**yqjI – Transcriptional regulator YqjI, Escherichia coli**

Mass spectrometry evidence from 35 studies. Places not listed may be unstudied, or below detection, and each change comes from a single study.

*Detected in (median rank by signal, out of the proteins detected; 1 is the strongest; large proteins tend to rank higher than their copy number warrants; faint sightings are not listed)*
  cultured cells (Escherichia coli with Eggerthella lenta)	rank 110 of 1300 (1 study)
  cultured cells (Escherichia coli with Escherichia phage hildybeyeler)	rank 940 of 2400 (1 study)
  cultured cells (Escherichia coli with Escherichia virus T7)	rank 1300 of 2700 (1 study)
  cultured cells	rank 1100 of 2000 (29 studies, middle half 890 to 1300)
  biofilm	rank 1500 of 2400 (1 study)

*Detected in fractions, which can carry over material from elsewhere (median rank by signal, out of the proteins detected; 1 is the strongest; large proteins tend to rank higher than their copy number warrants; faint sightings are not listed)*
  cultured cells, soluble high molecular weight fraction	rank 540 of 1800 (1 study)

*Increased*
  fur ryhB double deletion vs wild type, anaerobic growth [uropathogenic Escherichia coli CFT073 cells grown in MOPS glucose minimal medium]: 3-fold (n=3)
  fur ryhB double deletion vs wild type, anaerobic growth [Escherichia coli K-12 MG1655 cells grown in MOPS glucose minimal medium]: 3.9-fold (n=3)
  fur deletion vs wild type, aerobic growth [Escherichia coli K-12 MG1655 cells grown in MOPS glucose minimal medium]: 1.5-fold (n=3)
  fur ryhB double deletion vs wild type, aerobic growth [Escherichia coli K-12 MG1655 cells grown in MOPS glucose minimal medium]: 2-fold (n=3)
  exponential phase vs lag phase [Escherichia coli K-12 DH5α cells grown in M9LB medium]: 1.5-fold (n=3)
  exponential phase vs lag phase [OOPS interphase (protein-RNA adducts) from UV-cross-linked Escherichia coli K-12 DH5α cells grown in M9LB medium]: 2.6-fold (n=3)
  early stationary phase vs exponential phase [OOPS interphase (protein-RNA adducts) from UV-cross-linked Escherichia coli K-12 DH5α cells grown in M9LB medium]: 3.9-fold (n=3)

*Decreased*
  aerobic vs anaerobic growth, wild type [uropathogenic Escherichia coli CFT073 cells grown in MOPS glucose minimal medium]: 2.3-fold (n=3)
  aerobic vs anaerobic growth, wild type [Escherichia coli K-12 MG1655 cells grown in MOPS glucose minimal medium]: 2.1-fold (n=3)

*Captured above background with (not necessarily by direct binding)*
  XP probe pull-down vs DMSO without probe [avidin pull-downs from Escherichia coli K12 cells]: 5.8-fold (n=4)
  PL7 probe enrichment vs DMSO [probe-labelled proteins enriched from live Escherichia coli K12 ΔpdxJ cells]: quantified only in PL7 (n=3)